Proteins in mouse macrophages infected with Klebsiella pneumoniae (rows 1–265 of 6380)

Mouse macrophages were infected in culture with Klebsiella pneumoniae, a Gram-negative bacterium that causes hospital-acquired pneumonia. Whole-cell lysates contain host and bacterial proteins and were searched against both proteomes. The list combines several ratios of bacteria to macrophages.

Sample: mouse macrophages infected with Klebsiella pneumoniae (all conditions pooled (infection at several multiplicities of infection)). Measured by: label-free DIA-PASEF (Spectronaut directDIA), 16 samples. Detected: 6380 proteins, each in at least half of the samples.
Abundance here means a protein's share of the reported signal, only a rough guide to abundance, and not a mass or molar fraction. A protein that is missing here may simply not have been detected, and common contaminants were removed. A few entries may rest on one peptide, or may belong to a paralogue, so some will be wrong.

| Gene | Accession | Name | Abundance (%) |
| --- | --- | --- | --- |
| H4c1 | P62806 | Histone H4 | 3.2 |
| H2bc7/H2bc14/H2bc3/… | P10853 | Histone H2B type 1-F/J/L | 2.1 |
| Pkm | P52480 | Pyruvate kinase PKM | 1.5 |
| Hsp90ab1 | P11499 | Heat shock protein HSP 90-beta | 1.3 |
| Eef1a1 | P10126 | Elongation factor 1-alpha 1 | 1.3 |
| H1-3 | P43277 | Histone H1.3 | 1.2 |
| Eno1 | P17182 | Alpha-enolase | 1.2 |
| Actg1 | P63260 | Actin, cytoplasmic 2 | 1.1 |
| Hspa8 | P63017 | Heat shock cognate 71 kDa protein | 1.1 |
| Gapdh | P16858 | Glyceraldehyde-3-phosphate dehydrogenase | 1.1 |
| Ncl | P09405 | Nucleolin | 0.96 |
| Prdx1 | P35700 | Peroxiredoxin-1 | 0.86 |
| Ppia | P17742 | Peptidyl-prolyl cis-trans isomerase A | 0.8 |
| Vim | P20152 | Vimentin | 0.75 |
| Ldha | P06151 | L-lactate dehydrogenase A chain | 0.73 |
| Cfl1 | P18760 | Cofilin-1 | 0.69 |
| Rpl27a | P14115 | Large ribosomal subunit protein uL15 | 0.64 |
| Hist2h2aa1 | Q6GSS7 | Histone H2A type 2-A | 0.61 |
| Hspd1 | P63038 | 60 kDa heat shock protein, mitochondrial | 0.58 |
| Mdh2 | P08249 | Malate dehydrogenase, mitochondrial | 0.56 |
| Eef2 | P58252 | Elongation factor 2 | 0.53 |
| Rps25 | P62852 | Small ribosomal subunit protein eS25 | 0.51 |
| Rps16 | P14131 | Small ribosomal subunit protein uS9 | 0.5 |
| Lcp1 | Q61233 | Plastin-2 | 0.5 |
| Pfn1 | P62962 | Profilin-1 | 0.5 |
| Ran | P62827 | GTP-binding nuclear protein Ran | 0.49 |
| Eif4a2 | P10630 | Eukaryotic initiation factor 4A-II | 0.48 |
| Rpl6 | P47911 | Large ribosomal subunit protein eL6 | 0.47 |
| Atp5f1a | Q03265 | ATP synthase F(1) complex subunit alpha, mitochondrial | 0.46 |
| Mif | P34884 | Macrophage migration inhibitory factor | 0.45 |
| Tpi1 | P17751 | Triosephosphate isomerase | 0.43 |
| Psap | E9PZ00 | Prosaposin | 0.42 |
| Tuba1c | P68373 | Tubulin alpha-1C chain | 0.41 |
| Tubb4b | P68372 | Tubulin beta-4B chain | 0.41 |
| Rack1 | P68040 | Small ribosomal subunit protein RACK1 | 0.4 |
| Rps6 | P62754 | Small ribosomal subunit protein eS6 | 0.4 |
| Aldoa | P05064 | Fructose-bisphosphate aldolase A | 0.4 |
| Rps2 | P25444 | Small ribosomal subunit protein uS5 | 0.38 |
| Pcbp1 | P60335 | Poly(rC)-binding protein 1 | 0.38 |
| H1-5 | P43276 | Histone H1.5 | 0.37 |
| Rpsa | P14206 | Small ribosomal subunit protein uS2 | 0.37 |
| Hspe1 | Q64433 | 10 kDa heat shock protein, mitochondrial | 0.37 |
| Ptma | P26350 | Prothymosin alpha | 0.37 |
| Pdia3 | P27773 | Protein disulfide-isomerase A3 | 0.36 |
| Hsp90b1 | P08113 | Endoplasmin | 0.36 |
| Rpl23a | P62751 | Large ribosomal subunit protein uL23 | 0.35 |
| Rplp0 | P14869 | Large ribosomal subunit protein uL10 | 0.34 |
| Rps18 | P62270 | Small ribosomal subunit protein uS13 | 0.33 |
| Eif4a1 | P60843 | Eukaryotic initiation factor 4A-I | 0.33 |
| H1-4 | P43274 | Histone H1.4 | 0.32 |
| Hspa5 | P20029 | Endoplasmic reticulum chaperone BiP | 0.31 |
| Slc25a5 | P51881 | ADP/ATP translocase 2 | 0.3 |
| Rpl7 | P14148 | Large ribosomal subunit protein uL30 | 0.3 |
| Fabp5 | Q05816 | Fatty acid-binding protein 5 | 0.29 |
| Rplp2 | P99027 | Large ribosomal subunit protein P2 | 0.29 |
| Pabpc1 | P29341 | Polyadenylate-binding protein 1 | 0.29 |
| Hspa9 | P38647 | Stress-70 protein, mitochondrial | 0.29 |
| Rps8 | P62242 | Small ribosomal subunit protein eS8 | 0.28 |
| Rpl4 | Q9D8E6 | Large ribosomal subunit protein uL4 | 0.28 |
| Tagln2 | Q9WVA4 | Transgelin-2 | 0.28 |
| Txn | P10639 | Thioredoxin | 0.28 |
| Rps19 | Q9CZX8 | Small ribosomal subunit protein eS19 | 0.26 |
| Rpl13 | P47963 | Large ribosomal subunit protein eL13 | 0.26 |
| Rpl31 | P62900 | Large ribosomal subunit protein eL31 | 0.25 |
| Hnrnpa2b1 | O88569 | Heterogeneous nuclear ribonucleoproteins A2/B1 | 0.25 |
| Rpl7a | P12970 | Large ribosomal subunit protein eL8 | 0.25 |
| Prdx6 | O08709 | Peroxiredoxin-6 | 0.25 |
| Phgdh | Q61753 | D-3-phosphoglycerate dehydrogenase | 0.25 |
| Ywhaz | P63101 | 14-3-3 protein zeta/delta | 0.25 |
| Rps3 | P62908 | Small ribosomal subunit protein uS3 | 0.25 |
| Srm | Q64674 | Spermidine synthase | 0.25 |
| Rpl27 | P61358 | Large ribosomal subunit protein eL27 | 0.24 |
| Rpl26 | P61255 | Large ribosomal subunit protein uL24 | 0.24 |
| Aldh2 | P47738 | Aldehyde dehydrogenase, mitochondrial | 0.24 |
| Rpl35 | Q6ZWV7 | Large ribosomal subunit protein uL29 | 0.23 |
| Rpl22 | P67984 | Large ribosomal subunit protein eL22 | 0.23 |
| Rps9 | Q6ZWN5 | Small ribosomal subunit protein uS4 | 0.22 |
| Rps7 | P62082 | Small ribosomal subunit protein eS7 | 0.22 |
| Pcbp2 | Q61990 | Poly(rC)-binding protein 2 | 0.22 |
| Capg | Q99LB4 | Macrophage-capping protein | 0.22 |
| Atp5f1b | P56480 | ATP synthase F(1) complex catalytic subunit beta, mitochondrial | 0.21 |
| Rpl13a | P19253 | Large ribosomal subunit protein uL13 | 0.21 |
| Mdh1 | P14152 | Malate dehydrogenase, cytoplasmic | 0.2 |
| Rps21 | Q9CQR2 | Small ribosomal subunit protein eS21 | 0.2 |
| H3c2 | P84228 | Histone H3.2 | 0.2 |
| Fau | P62862 | Ubiquitin-like FUBI-ribosomal protein eS30 fusion protein | 0.2 |
| Eif4a3 | Q91VC3 | Eukaryotic initiation factor 4A-III | 0.2 |
| Vdac2 | Q60930 | Non-selective voltage-gated ion channel VDAC2 | 0.19 |
| Erp29 | P57759 | Endoplasmic reticulum resident protein 29 | 0.19 |
| Tubb5 | P99024 | Tubulin beta-5 chain | 0.19 |
| Shmt2 | Q9CZN7 | Serine hydroxymethyltransferase, mitochondrial | 0.19 |
| Cstb | Q62426 | Cystatin-B | 0.18 |
| Rpl30 | P62889 | Large ribosomal subunit protein eL30 | 0.18 |
| Hnrnpc | Q9Z204 | Heterogeneous nuclear ribonucleoproteins C1/C2 | 0.18 |
| Arhgdia | Q99PT1 | Rho GDP-dissociation inhibitor 1 | 0.18 |
| Cct6a | P80317 | T-complex protein 1 subunit zeta | 0.17 |
| Rhoa | Q9QUI0 | Transforming protein RhoA | 0.17 |
| Ddx5 | Q61656 | Probable ATP-dependent RNA helicase DDX5 | 0.17 |
| Rps27a | P62983 | Ubiquitin-ribosomal protein eS31 fusion protein | 0.17 |
| Rpl18 | P35980 | Large ribosomal subunit protein eL18 | 0.17 |
| Ctsd | P18242 | Cathepsin D | 0.17 |
| Eef1d | Q80T06 | Elongation factor 1-delta | 0.17 |
| Tuba4a | P68368 | Tubulin alpha-4A chain | 0.17 |
| Hnrnpab | Q99020 | Heterogeneous nuclear ribonucleoprotein A/B | 0.16 |
| Phb1 | P67778 | Prohibitin 1 | 0.16 |
| Rdx | P26043 | Radixin | 0.16 |
| Calr | P14211 | Calreticulin | 0.16 |
| Psat1 | Q99K85 | Phosphoserine aminotransferase | 0.16 |
| Atic | Q9CWJ9 | Bifunctional purine biosynthesis protein ATIC | 0.16 |
| Rps13 | P62301 | Small ribosomal subunit protein uS15 | 0.15 |
| Rplp1 | P47955 | Large ribosomal subunit protein P1 | 0.15 |
| Ahcy | P50247 | Adenosylhomocysteinase | 0.15 |
| Tcp1 | P11983 | T-complex protein 1 subunit alpha | 0.15 |
| Hnrnpdl | D3YTQ3 | Heterogeneous nuclear ribonucleoprotein D-like | 0.15 |
| Rps12 | P63323 | Small ribosomal subunit protein eS12 | 0.14 |
| Hnrnpk | P61979 | Heterogeneous nuclear ribonucleoprotein K | 0.14 |
| Hnrnpu | Q8VEK3 | Heterogeneous nuclear ribonucleoprotein U | 0.14 |
| Cltc | Q68FD5 | Clathrin heavy chain 1 | 0.14 |
| Pa2g4 | P50580 | Proliferation-associated protein 2G4 | 0.14 |
| Hic2 | Q9JLZ6 | Hypermethylated in cancer 2 protein | 0.14 |
| Blvra | Q9CY64 | Biliverdin reductase A | 0.14 |
| Rps5 | P97461 | Small ribosomal subunit protein uS7 | 0.14 |
| Rpl14 | Q9CR57 | Large ribosomal subunit protein eL14 | 0.14 |
| St13 | Q99L47 | Hsc70-interacting protein | 0.14 |
| Tkt | P40142 | Transketolase | 0.14 |
| Uap1l1 | Q3TW96 | UDP-N-acetylhexosamine pyrophosphorylase-like protein 1 | 0.13 |
| Vcp | Q01853 | Transitional endoplasmic reticulum ATPase | 0.13 |
| Rab7a | P51150 | Ras-related protein Rab-7a | 0.13 |
| Nme1 | P15532 | Nucleoside diphosphate kinase A | 0.13 |
| Anxa5 | P48036 | Annexin A5 | 0.13 |
| Cct7 | P80313 | T-complex protein 1 subunit eta | 0.13 |
| Rps15a | P62245 | Small ribosomal subunit protein uS8 | 0.13 |
| Rps4x | P62702 | Small ribosomal subunit protein eS4 | 0.13 |
| P4hb | P09103 | Protein disulfide-isomerase | 0.13 |
| Rac2 | Q05144 | Ras-related C3 botulinum toxin substrate 2 | 0.13 |
| Arpc5 | Q9CPW4 | Actin-related protein 2/3 complex subunit 5 | 0.13 |
| Rpl3 | P27659 | Large ribosomal subunit protein uL3 | 0.13 |
| Srsf3 | P84104 | Serine/arginine-rich splicing factor 3 | 0.13 |
| Pgk1 | P09411 | Phosphoglycerate kinase 1 | 0.13 |
| Ddx39a | Q8VDW0 | ATP-dependent RNA helicase DDX39A | 0.12 |
| Set | Q9EQU5 | Protein SET | 0.12 |
| Rpl11 | Q9CXW4 | Large ribosomal subunit protein uL5 | 0.12 |
| Cct8 | P42932 | T-complex protein 1 subunit theta | 0.12 |
| Arpc4 | P59999 | Actin-related protein 2/3 complex subunit 4 | 0.12 |
| Lmna | P48678 | Prelamin-A/C | 0.12 |
| Arpc2 | Q9CVB6 | Actin-related protein 2/3 complex subunit 2 | 0.12 |
| Ckb | Q04447 | Creatine kinase B-type | 0.12 |
| Eef1g | Q9D8N0 | Elongation factor 1-gamma | 0.12 |
| Rps10 | P63325 | Small ribosomal subunit protein eS10 | 0.12 |
| Srsf6 | Q3TWW8 | Serine/arginine-rich splicing factor 6 | 0.12 |
| Hnrnpm | Q9D0E1 | Heterogeneous nuclear ribonucleoprotein M | 0.12 |
| Cs | Q9CZU6 | Citrate synthase, mitochondrial | 0.12 |
| Slc25a3 | Q8VEM8 | Solute carrier family 25 member 3 | 0.11 |
| Gdi2 | Q61598 | Rab GDP dissociation inhibitor beta | 0.11 |
| Rpl24 | Q8BP67 | Large ribosomal subunit protein eL24 | 0.11 |
| Lgals3 | P16110 | Galectin-3 | 0.11 |
| Snd1 | Q78PY7 | Staphylococcal nuclease domain-containing protein 1 | 0.11 |
| Rpl9 | P51410 | Large ribosomal subunit protein uL6 | 0.11 |
| Got2 | P05202 | Aspartate aminotransferase, mitochondrial | 0.11 |
| Rpl36 | P47964 | Large ribosomal subunit protein eL36 | 0.11 |
| Pgam1 | Q9DBJ1 | Phosphoglycerate mutase 1 | 0.11 |
| Lrrc59 | Q922Q8 | Leucine-rich repeat-containing protein 59 | 0.11 |
| Rps11 | P62281 | Small ribosomal subunit protein uS17 | 0.11 |
| Rars1 | Q9D0I9 | Arginine--tRNA ligase, cytoplasmic | 0.11 |
| Hint1 | P70349 | Adenosine 5'-monophosphoramidase HINT1 | 0.11 |
| Rnpepl1 | G5E872 | Aminopeptidase RNPEPL1 | 0.11 |
| Psma7 | Q9Z2U0 | Proteasome subunit alpha type-7 | 0.1 |
| Ddx21 | Q9JIK5 | Nucleolar RNA helicase 2 | 0.1 |
| Rpl38 | Q9JJI8 | Large ribosomal subunit protein eL38 | 0.1 |
| Mybbp1a | Q7TPV4 | Myb-binding protein 1A | 0.1 |
| Prdx2 | Q61171 | Peroxiredoxin-2 | 0.1 |
| Coro1a | O89053 | Coronin-1A | 0.1 |
| Cndp2 | Q9D1A2 | Cytosolic non-specific dipeptidase | 0.1 |
| Atp5po | Q9DB20 | ATP synthase peripheral stalk subunit OSCP, mitochondrial | 0.1 |
| Myl6 | Q60605 | Myosin light polypeptide 6 | 0.1 |
| Ube2d3/Ube2d2 | P61079 | Ubiquitin-conjugating enzyme E2 D3 | 0.1 |
| Fbl | P35550 | rRNA 2'-O-methyltransferase fibrillarin | 0.099 |
| Sumo2/Sumo3 | P61957 | Small ubiquitin-related modifier 2 | 0.099 |
| Rpl15 | Q9CZM2 | Large ribosomal subunit protein eL15 | 0.097 |
| Anp32b | Q9EST5 | Acidic leucine-rich nuclear phosphoprotein 32 family member B | 0.097 |
| Cacybp | Q9CXW3 | Calcyclin-binding protein | 0.095 |
| Pebp1 | P70296 | Phosphatidylethanolamine-binding protein 1 | 0.094 |
| Cd68 | P31996 | Macrosialin | 0.093 |
| Aprt | P08030 | Adenine phosphoribosyltransferase | 0.092 |
| Gnb2 | P62880 | Guanine nucleotide-binding protein G(I)/G(S)/G(T) subunit beta-2 | 0.092 |
| Flna | Q8BTM8 | Filamin-A | 0.09 |
| Hsp90aa1 | P07901 | Heat shock protein HSP 90-alpha | 0.09 |
| Psma6 | Q9QUM9 | Proteasome subunit alpha type-6 | 0.089 |
| Ywhab | Q9CQV8 | 14-3-3 protein beta/alpha | 0.089 |
| Hspa4 | Q3U2G2 | Heat shock 70 kDa protein 4 | 0.089 |
| Tubb2b | Q9CWF2 | Tubulin beta-2B chain | 0.088 |
| Hmgb1 | P63158 | High mobility group protein B1 | 0.088 |
| Idh1 | O88844 | Isocitrate dehydrogenase [NADP] cytoplasmic | 0.088 |
| Pgd | Q9DCD0 | 6-phosphogluconate dehydrogenase, decarboxylating | 0.088 |
| Cct3 | P80318 | T-complex protein 1 subunit gamma | 0.088 |
| Actr3 | Q99JY9 | Actin-related protein 3 | 0.087 |
| Wdr1 | O88342 | WD repeat-containing protein 1 | 0.086 |
| Gsto1 | O09131 | Glutathione S-transferase omega-1 | 0.083 |
| Srsf1 | Q6PDM2 | Serine/arginine-rich splicing factor 1 | 0.083 |
| Rcc2 | Q8BK67 | Protein RCC2 | 0.083 |
| Adss2 | P46664 | Adenylosuccinate synthetase isozyme 2 | 0.082 |
| Rpl18a | P62717 | Large ribosomal subunit protein eL20 | 0.082 |
| Canx | P35564 | Calnexin | 0.082 |
| Rnh1 | Q91VI7 | Ribonuclease inhibitor | 0.082 |
| Arpc1b | Q9WV32 | Actin-related protein 2/3 complex subunit 1B | 0.082 |
| G6pdx | Q00612 | Glucose-6-phosphate 1-dehydrogenase X | 0.081 |
| Phb2 | O35129 | Prohibitin-2 | 0.081 |
| Snrpd3 | P62320 | Small nuclear ribonucleoprotein Sm D3 | 0.08 |
| Snx2 | Q9CWK8 | Sorting nexin-2 | 0.08 |
| Stmn1 | P54227 | Stathmin | 0.079 |
| Aco2 | Q99KI0 | Aconitate hydratase, mitochondrial | 0.079 |
| Ruvbl1 | P60122 | RuvB-like 1 | 0.079 |
| Anxa2 | P07356 | Annexin A2 | 0.079 |
| Rpl12 | P35979 | Large ribosomal subunit protein uL11 | 0.078 |
| Ctss | O70370 | Cathepsin S | 0.078 |
| Tln1 | P26039 | Talin-1 | 0.078 |
| Rap1a | P62835 | Ras-related protein Rap-1A | 0.077 |
| Ctsb | P10605 | Cathepsin B | 0.076 |
| Stip1 | Q60864 | Stress-induced-phosphoprotein 1 | 0.076 |
| Acta1 | P68134 | Actin, alpha skeletal muscle | 0.076 |
| Tardbp | Q921F2 | TAR DNA-binding protein 43 | 0.076 |
| Dhx9 | A0A087WPL5 | ATP-dependent RNA helicase A | 0.075 |
| Rps3a | P97351 | Small ribosomal subunit protein eS1 | 0.075 |
| Eif3c | Q8R1B4 | Eukaryotic translation initiation factor 3 subunit C | 0.074 |
| Nme2 | Q01768 | Nucleoside diphosphate kinase B | 0.073 |
| Atp1a1 | Q8VDN2 | Sodium/potassium-transporting ATPase subunit alpha-1 | 0.073 |
| Snu13 | Q9D0T1 | NHP2-like protein 1 | 0.073 |
| Ruvbl2 | Q9WTM5 | RuvB-like 2 | 0.073 |
| Flnc | Q8VHX6 | Filamin-C | 0.073 |
| Ywhae | P62259 | 14-3-3 protein epsilon | 0.072 |
| Rps23 | P62267 | Small ribosomal subunit protein uS12 | 0.072 |
| Nap1l1 | P28656 | Nucleosome assembly protein 1-like 1 | 0.071 |
| Apex1 | P28352 | DNA repair nuclease/redox regulator APEX1 | 0.071 |
| Oat | P29758 | Ornithine aminotransferase, mitochondrial | 0.071 |
| Got1 | P05201 | Aspartate aminotransferase, cytoplasmic | 0.07 |
| Sars1 | P26638 | Serine--tRNA ligase, cytoplasmic | 0.07 |
| G3bp1 | P97855 | Ras GTPase-activating protein-binding protein 1 | 0.07 |
| Pgls | Q9CQ60 | 6-phosphogluconolactonase | 0.069 |
| Ddx3x | Q62167 | ATP-dependent RNA helicase DDX3X | 0.069 |
| Mthfd1l | Q3V3R1 | Monofunctional C1-tetrahydrofolate synthase, mitochondrial | 0.068 |
| Nudt9 | Q8BVU5 | ADP-ribose pyrophosphatase, mitochondrial | 0.068 |
| Glud1 | P26443 | Glutamate dehydrogenase 1, mitochondrial | 0.068 |
| Rab11b | P46638 | Ras-related protein Rab-11B | 0.067 |
| Atp5f1c | Q91VR2 | ATP synthase F(1) complex subunit gamma, mitochondrial | 0.067 |
| Psme1 | P97371 | Proteasome activator complex subunit 1 | 0.067 |
| Eno2 | P17183 | Gamma-enolase | 0.067 |
| Vps35 | Q9EQH3 | Vacuolar protein sorting-associated protein 35 | 0.067 |
| Rpl17 | Q9CPR4 | Large ribosomal subunit protein uL22 | 0.065 |
| Gpi | P06745 | Glucose-6-phosphate isomerase | 0.065 |
| Isyna1 | Q9JHU9 | Inositol-3-phosphate synthase 1 | 0.065 |
| Gnai2 | P08752 | Guanine nucleotide-binding protein G(i) subunit alpha-2 | 0.065 |
| Fkbp4 | P30416 | Peptidyl-prolyl cis-trans isomerase FKBP4 | 0.065 |
| Mbnl1 | Q9JKP5 | Muscleblind-like protein 1 | 0.065 |
| Vdac1 | Q60932 | Non-selective voltage-gated ion channel VDAC1 | 0.065 |
| Hnrnpl | G5E924 | Heterogeneous nuclear ribonucleoprotein L | 0.064 |
| Ptbp1 | P17225 | Polypyrimidine tract-binding protein 1 | 0.064 |
| Tpm3 | P21107 | Tropomyosin alpha-3 chain | 0.063 |
| Ywhag | P61982 | 14-3-3 protein gamma | 0.063 |
| Capza2 | P47754 | F-actin-capping protein subunit alpha-2 | 0.063 |
| Calm1/Calm2/Calm3 | P0DP26 | Calmodulin-1 | 0.063 |
| Ncf2 | O70145 | Neutrophil cytosol factor 2 | 0.063 |
| Actn4 | P57780 | Alpha-actinin-4 | 0.062 |
| Cap1 | P40124 | Adenylyl cyclase-associated protein 1 | 0.062 |
| Rpl10a | A0A3B2WBL1 | Ribosomal protein | 0.061 |
| Akr1a1 | Q9JII6 | Aldo-keto reductase family 1 member A1 | 0.061 |

The top of the list consists of host histones, glycolytic enzymes, heat shock proteins and ribosomal proteins. Prosaposin, a lysosomal protein abundant in macrophages, and plastin-2 rank high. Bacterial proteins are rare and low in abundance, as with the ribosomal protein uL15 from Klebsiella.